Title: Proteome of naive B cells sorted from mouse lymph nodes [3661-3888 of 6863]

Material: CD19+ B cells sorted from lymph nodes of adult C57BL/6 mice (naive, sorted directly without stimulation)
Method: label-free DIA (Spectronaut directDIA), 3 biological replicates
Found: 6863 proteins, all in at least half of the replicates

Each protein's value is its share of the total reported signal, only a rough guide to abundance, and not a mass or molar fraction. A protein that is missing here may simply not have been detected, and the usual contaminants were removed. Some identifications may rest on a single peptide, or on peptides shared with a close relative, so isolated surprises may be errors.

symbol	protein id	protein	abundance (ppm)
Tmx4	Q8C0L0	Thioredoxin-related transmembrane protein 4	12
C2cd5	Q7TPS5	C2 domain-containing protein 5	12
Wac	Q924H7	WW domain-containing adapter protein with coiled-coil	12
Commd3	Q63829	COMM domain-containing protein 3	12
Smc4	Q8CG47	Structural maintenance of chromosomes protein 4	12
Il4r	P16382	Interleukin-4 receptor subunit alpha	12
Dennd10	Q9D8N2	DENN domain-containing protein 10	12
Selenoo	Q9DBC0	Protein adenylyltransferase SelO, mitochondrial	12
Aamp	J3QN89	J3Angio-associated migratory protein	12
Thada	A8C756	tRNA (32-2'-O)-methyltransferase regulator THADA	12
Tdrd7	Q8K1H1	Tudor domain-containing protein 7	12
Shoc2	O88520	Leucine-rich repeat protein SHOC-2	12
Rpl22l1	Q9D7S7	Ribosomal protein eL22-like 1	12
Sbno2	Q7TNB8	Protein strawberry notch homolog 2	12
Mrpl22	Q8BU88	Large ribosomal subunit protein uL22m	12
Sin3b	Q62141	Paired amphipathic helix protein Sin3b	12
Bltp3b	A2RSJ4	Bridge-like lipid transfer protein family member 3B	12
Mphosph6	Q9D1Q1	M-phase phosphoprotein 6	12
Kng1	O08677	Kininogen-1	12
Rpusd2	Q149F1	Pseudouridylate synthase RPUSD2	12
Trip11	E9Q512	E9Thyroid hormone receptor interactor 11	12
Rabif	Q91X96	Guanine nucleotide exchange factor MSS4	12
Cmtm7	Q9ESD6	CKLF-like MARVEL transmembrane domain-containing protein 7	12
Acss2	Q9QXG4	Acetyl-coenzyme A synthetase, cytoplasmic	12
Smad2	Q62432	Mothers against decapentaplegic homolog 2	12
Letmd1	Q924L1	LETM1 domain-containing protein 1	12
Haus6	Q6NV99	Q6HAUS augmin-like complex, subunit 6	12
Iscu	Q9D7P6	Iron-sulfur cluster assembly enzyme ISCU	12
Limk2	O54785	LIM domain kinase 2	12
Senp3	Q9EP97	Sentrin-specific protease 3	12
Ogg1	O08760	N-glycosylase/DNA lyase	12
Fcrl1	Q8R4Y0	Fc receptor-like protein 1	12
Armh3	Q6PD19	Armadillo-like helical domain-containing protein 3	12
Vamp7	P70280	Vesicle-associated membrane protein 7	12
Rplp1	P47955	Large ribosomal subunit protein P1	12
Noc4l	Q8BHY2	Nucleolar complex protein 4 homolog	12
Gosr2	O35166	Golgi SNAP receptor complex member 2	12
Mphosph8	Q3TYA6	M-phase phosphoprotein 8	12
Llph	Q9D945	Protein LLP homolog	12
Scfd2	Q8BTY8	Sec1 family domain-containing protein 2	12
Soat1	Q61263	Sterol O-acyltransferase 1	12
Gatb	Q99JT1	Glutamyl-tRNA(Gln) amidotransferase subunit B, mitochondrial	12
Snip1	Q8BIZ6	Smad nuclear-interacting protein 1	12
Mrpl1	Q99N96	Large ribosomal subunit protein uL1m	12
Kat2a	Q9JHD2	Histone acetyltransferase KAT2A	12
Oas1a	P11928	2'-5'-oligoadenylate synthase 1A	12
Aaas	P58742	Aladin	12
Baz2a	Q91YE5	Bromodomain adjacent to zinc finger domain protein 2A	12
Mrps16	Q9CPX7	Small ribosomal subunit protein bS16m	12
Rad9a	Q9Z0F6	Cell cycle checkpoint control protein RAD9A	12
Zgpat	Q8VDM1	Zinc finger CCCH-type with G patch domain-containing protein	12
Znf865	Q3U3I9	Zinc finger protein 865	12
Cenpa	O35216	Histone H3-like centromeric protein A	12
Atp6v0a2	P15920	V-type proton ATPase 116 kDa subunit a 2	12
Brd1	G5E8P1	Bromodomain-containing protein 1	12
Tmppe	D3Z286	D3Transmembrane protein with metallophosphoesterase domain	12
Syap1	Q9D5V6	Synapse-associated protein 1	12
Dis3l	Q8C0S1	DIS3-like exonuclease 1	12
Prr12	E9PYL2	Proline-rich protein 12	12
Tamm41	Q3TUH1	Phosphatidate cytidylyltransferase, mitochondrial	12
Spi1	P17433	Transcription factor PU.1	12
Pggt1b	Q8BUY9	Geranylgeranyl transferase type-1 subunit beta	12
Q80WR5	Q80WR5	UPF0688 protein C1orf174 homolog	12
Atp6ap2	Q9CYN9	Renin receptor	12
Trim24	Q64127	Transcription intermediary factor 1-alpha	12
Fbxo38	Q8BMI0	F-box only protein 38	12
Dlg1	Q811D0	Disks large homolog 1	12
Tacc1	Q6Y685	Transforming acidic coiled-coil-containing protein 1	12
Mtmr1	Q9Z2C4	Phosphatidylinositol-3-phosphate phosphatase MTMR1	12
Riok1	Q922Q2	Serine/threonine-protein kinase RIO1	12
Ranbp9	P69566	Ran-binding protein 9	12
Gnl3l	Q6PGG6	Guanine nucleotide-binding protein-like 3-like protein	12
Stx6	Q9JKK1	Syntaxin-6	12
Rab30	Q923S9	Ras-related protein Rab-30	12
Gabpb1	Q00420	GA-binding protein subunit beta-1	12
Ralgapb	Q8BQZ4	Ral GTPase-activating protein subunit beta	12
Klhl14	Q69ZK5	Kelch-like protein 14	12
Akap10	O88845	A-kinase anchor protein 10, mitochondrial	12
Nfu1	Q9QZ23	NFU1 iron-sulfur cluster scaffold homolog, mitochondrial	12
Fig4	Q91WF7	Polyphosphoinositide phosphatase	12
Pom121	Q8K3Z9	Nuclear envelope pore membrane protein POM 121	12
Bckdha	P50136	2-oxoisovalerate dehydrogenase subunit alpha, mitochondrial	12
Dusp3	Q9D7X3	Dual specificity protein phosphatase 3	12
Setdb2	Q8C267	Histone-lysine N-methyltransferase SETDB2	12
Nktr	P30415	NK-tumor recognition protein	12
Stub1	Q9WUD1	E3 ubiquitin-protein ligase CHIP	12
Myo1f	P70248	Unconventional myosin-If	12
Trappc1	Q5NCF2	Trafficking protein particle complex subunit 1	12
Tor1a	Q9ER39	Torsin-1A	12
Zfp292	Q9Z2U2	Zinc finger protein 292	12
Memo1	Q91VH6	Protein MEMO1	12
Dock9	Q8BIK4	Dedicator of cytokinesis protein 9	12
Cyp20a1	Q8BKE6	Cytochrome P450 20A1	12
Usf2	Q64705	Upstream stimulatory factor 2	12
Sccpdh	Q8R127	Saccharopine dehydrogenase-like oxidoreductase	12
Mrpl47	Q8K2Y7	Large ribosomal subunit protein uL29m	12
Renbp	P82343	N-acylglucosamine 2-epimerase	12
Acad10	Q8K370	Acyl-CoA dehydrogenase family member 10	12
Crat	P47934	Carnitine O-acetyltransferase	12
Gk	Q64516	Glycerol kinase	12
Inpp5b	Q8K337	Type II inositol 1,4,5-trisphosphate 5-phosphatase	12
Ttc27	Q8CD92	Tetratricopeptide repeat protein 27	12
Atg2b	Q80XK6	Autophagy-related protein 2 homolog B	12
Mast4	Q811L6	Microtubule-associated serine/threonine-protein kinase 4	12
Ifit1	Q64282	Antiviral innate immune response effector IFIT1	12
Rhot2	Q8JZN7	Mitochondrial Rho GTPase 2	12
Ciao1	Q99KN2	Probable cytosolic iron-sulfur protein assembly protein CIAO1	12
Nfatc3	P97305	Nuclear factor of activated T-cells, cytoplasmic 3	12
Qtrt1	Q9JMA2	Queuine tRNA-ribosyltransferase catalytic subunit 1	12
Zfp62	Q8C827	Zinc finger protein 62	12
Rab9a	Q9R0M6	Ras-related protein Rab-9A	12
Aim2	Q91VJ1	Interferon-inducible protein AIM2	12
Irf2bp1	Q8R3Y8	Interferon regulatory factor 2-binding protein 1	12
Pip4p1	Q3TWL2	Type 1 phosphatidylinositol 4,5-bisphosphate 4-phosphatase	12
Lyst	P97412	Lysosomal-trafficking regulator	11
Emc7	Q9EP72	Endoplasmic reticulum membrane protein complex subunit 7	11
Pus10	Q9D3U0	tRNA pseudouridine synthase Pus10	11
Ccdc90b	Q8C3X2	Coiled-coil domain-containing protein 90B, mitochondrial	11
Hdac7	Q8C2B3	Histone deacetylase 7	11
Nqo2	Q9JI75	Ribosyldihydronicotinamide dehydrogenase [quinone]	11
Gale	Q8R059	UDP-glucose 4-epimerase	11
Bcas3	Q8CCN5	BCAS3 microtubule associated cell migration factor	11
Hus1	Q8BQY8	Checkpoint protein HUS1	11
Nagk	Q9QZ08	N-acetyl-D-glucosamine kinase	11
Mad2l1	Q9Z1B5	Mitotic spindle assembly checkpoint protein MAD2A	11
Kif13b	A0A286YCV9	A0A286Kinesin family member 13B	11
Hagh	Q99KB8	Hydroxyacylglutathione hydrolase, mitochondrial	11
Ncln	Q8VCM8	BOS complex subunit NCLN	11
Naa40	Q8VE10	N-alpha-acetyltransferase 40	11
Thap12	Q9CUX1	52 kDa repressor of the inhibitor of the protein kinase	11
Mapk12	O08911	Mitogen-activated protein kinase 12	11
Creld2	Q9CYA0	Protein disulfide isomerase Creld2	11
Cbx8	Q9QXV1	Chromobox protein homolog 8	11
Taf9	Q8VI33	Transcription initiation factor TFIID subunit 9	11
Armc1	Q9D7A8	Armadillo repeat-containing protein 1	11
Clybl	Q8R4N0	Citramalyl-CoA lyase, mitochondrial	11
Psme4	Q5SSW2	Proteasome activator complex subunit 4	11
Tubgcp4	Q9D4F8	Gamma-tubulin complex component 4	11
Nom1	Q3UFM5	Nucleolar MIF4G domain-containing protein 1	11
Poglut1	Q8BYB9	Protein O-glucosyltransferase 1	11
Znf740	Q6NZQ6	Zinc finger protein 740	11
Prcp	Q7TMR0	Lysosomal Pro-X carboxypeptidase	11
Kat6b	Q8BRB7	Histone acetyltransferase KAT6B	11
Syvn1	Q9DBY1	E3 ubiquitin-protein ligase synoviolin	11
Mrpl44	Q9CY73	Large ribosomal subunit protein mL44	11
Chd7	A2AJK6	Chromodomain-helicase-DNA-binding protein 7	11
Tsc2	Q61037	Tuberin	11
Q8R3Y5	Q8R3Y5	Uncharacterized protein C19orf47 homolog	11
Arrb2	Q91YI4	Beta-arrestin-2	11
Trmt112	Q9DCG9	Multifunctional methyltransferase subunit TRM112-like protein	11
Pakap	O54931	PALM2-AKAP2 fusion protein	11
Cert1	Q9EQG9	Ceramide transfer protein	11
Commd9	Q8K2Q0	COMM domain-containing protein 9	11
Ivns1abp	Q920Q8	Influenza virus NS1A-binding protein homolog	11
Rrp15	Q9CYX7	RRP15-like protein	11
Pcdha10	Q91Y20	Protocadherin alpha-10	11
Mtfr1l	Q9CWE0	Mitochondrial fission regulator 1-like	11
Msh3	P13705	DNA mismatch repair protein Msh3	11
Eif2ak2	Q03963	Interferon-induced, double-stranded RNA-activated protein kinase	11
Pptc7	Q6NVE9	Protein phosphatase PTC7 homolog	11
Ndufaf2	Q59J78	NADH dehydrogenase [ubiquinone] 1 alpha subcomplex assembly factor 2	11
Brd7	O88665	Bromodomain-containing protein 7	11
Paxip1	Q6NZQ4	PAX-interacting protein 1	11
Trim56	Q80VI1	E3 ubiquitin-protein ligase TRIM56	11
Dhfr	P00375	Dihydrofolate reductase	11
Gtf2e1	Q9D0D5	General transcription factor IIE subunit 1	11
Myadm	O35682	Myeloid-associated differentiation marker	11
Atg5	Q99J83	Autophagy protein 5	11
Mrpl16	Q99N93	Large ribosomal subunit protein uL16m	11
Phykpl	Q8R1K4	5-phosphohydroxy-L-lysine phospho-lyase	11
Map3k1	P53349	Mitogen-activated protein kinase kinase kinase 1	11
Atg2a	Q6P4T0	Autophagy-related protein 2 homolog A	11
Pars2	Q8CFI5	Probable proline--tRNA ligase, mitochondrial	11
Trappc10	Q3TLI0	Trafficking protein particle complex subunit 10	11
Agpat1	O35083	1-acyl-sn-glycerol-3-phosphate acyltransferase alpha	11
Mtmr2	Q9Z2D1	Phosphatidylinositol-3,5-bisphosphate 3-phosphatase MTMR2	11
Acot7	Q91V12	Cytosolic acyl coenzyme A thioester hydrolase	11
Kdm1b	Q8CIG3	Lysine-specific histone demethylase 1B	11
Coq8a	Q60936	Atypical kinase COQ8A, mitochondrial	11
Cnot6l	Q8VEG6	CCR4-NOT transcription complex subunit 6-like	11
Casp3	P70677	Caspase-3	11
Washc3	Q9CR27	WASH complex subunit 3	11
Erlin1	Q91X78	Erlin-1	11
Calcoco1	Q8CGU1	Calcium-binding and coiled-coil domain-containing protein 1	11
Ssh2	Q5SW75	Protein phosphatase Slingshot homolog 2	11
Unk	Q8BL48	RING finger protein unkempt homolog	11
Arl2	Q9D0J4	ADP-ribosylation factor-like protein 2	11
Ranbp10	Q6VN19	Ran-binding protein 10	11
Eif2ak4	Q9QZ05	eIF-2-alpha kinase GCN2	11
Golph3	Q9CRA5	Golgi phosphoprotein 3	11
Bcs1l	Q9CZP5	Mitochondrial chaperone BCS1	11
Kansl2	Q8BQR4	KAT8 regulatory NSL complex subunit 2	11
Ubr7	Q8BU04	Putative E3 ubiquitin-protein ligase UBR7	11
Poc5	Q9DBS8	Centrosomal protein POC5	11
Snx15	Q91WE1	Sorting nexin-15	11
Ero1b	Q8R2E9	ERO1-like protein beta	11
Snapin	Q9Z266	SNARE-associated protein Snapin	11
Vamp4	O70480	Vesicle-associated membrane protein 4	11
Jak3	Q62137	Tyrosine-protein kinase JAK3	11
Mtmr12	Q80TA6	Myotubularin-related protein 12	11
Nsrp1	Q5NCR9	Nuclear speckle splicing regulatory protein 1	11
Mtch1	Q791T5	Mitochondrial carrier homolog 1	11
Ezh1	P70351	Histone-lysine N-methyltransferase EZH1	11
Tpp1	O89023	Tripeptidyl-peptidase 1	11
Ythdc2	B2RR83	3'-5' RNA helicase YTHDC2	11
Maz	P56671	Myc-associated zinc finger protein	11
Commd2	Q8BXC6	COMM domain-containing protein 2	11
Crk	Q64010	Adapter molecule crk	11
Ghitm	Q91VC9	Growth hormone-inducible transmembrane protein	11
Nsmce2	Q91VT1	E3 SUMO-protein ligase NSE2	11
Cog4	Q8R1U1	Conserved oligomeric Golgi complex subunit 4	11
Poldip2	Q91VA6	Polymerase delta-interacting protein 2	11
Klhdc4	Q921I2	Kelch domain-containing protein 4	11
Scnm1	Q8K136	Sodium channel modifier 1	11
Timm23	Q9WTQ8	Mitochondrial import inner membrane translocase subunit Tim23	11
Smad9	Q9JIW5	Mothers against decapentaplegic homolog 9	11
Fmo5	P97872	Flavin-containing monooxygenase 5	11
Nrde2	Q80XC6	Nuclear exosome regulator NRDE2	11
Dop1b	Q3UHQ6	Protein DOP1B	11
Commd4	Q9CQ02	COMM domain-containing protein 4	11
Plp2	Q9R1Q7	Proteolipid protein 2	11
Ces1d	Q8VCT4	Carboxylesterase 1D	11
Echdc1	Q9D9V3	Ethylmalonyl-CoA decarboxylase	11
Prkab1	Q9R078	5'-AMP-activated protein kinase subunit beta-1	11
Cep57	Q8CEE0	Centrosomal protein of 57 kDa	11
Dennd4a	E9Q8V6	E9Q8DENN/MADD domain containing 4A	11
Q8VE95	Q8VE95	UPF0598 protein C8orf82 homolog	11
Nop53	Q8BK35	Ribosome biogenesis protein NOP53	11